## At1g74640, Alpha/beta-Hydrolases superfamily protein, Arabidopsis thaliana

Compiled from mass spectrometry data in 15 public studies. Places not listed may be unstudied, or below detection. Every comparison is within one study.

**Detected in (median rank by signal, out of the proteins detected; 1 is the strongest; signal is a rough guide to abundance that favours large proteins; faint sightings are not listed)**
• rosette: no. 2100 of 4600 (2 studies, 1900 to 2400)
• whole plant: no. 2700 of 7300 (2 studies, 2300 to 3000)
• seedling: no. 2600 of 5400 (7 studies, 1900 to 3400)
• shoot: no. 3200 of 6100 (2 studies, 3100 to 3200)

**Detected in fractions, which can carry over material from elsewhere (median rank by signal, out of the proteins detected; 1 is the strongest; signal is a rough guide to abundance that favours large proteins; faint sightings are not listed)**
• shoot, thylakoids: no. 630 of 2600 (1 study)

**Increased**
• whole seedlings of Arabidopsis thaliana Col-0 grown 3 days in the dark; 24 h white light vs 0 h (etiolated): 2× (n=3)
• whole seedlings of Arabidopsis thaliana Col-0 grown 3 days in the dark; 48 h white light vs 0 h (etiolated): 3.7× (n=3)
• whole seedlings of Arabidopsis thaliana Col-0 grown 3 days in the dark; 72 h white light vs 0 h (etiolated): 5.7× (n=3)
• whole seedlings of Arabidopsis thaliana Col-0 grown 3 days in the dark; 96 h white light vs 0 h (etiolated): 5.8× (n=3)

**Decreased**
• whole Arabidopsis thaliana plants; var1-1 mutant vs wild type, under cold stress at 12 °C: quantified only in WT cold (n=3)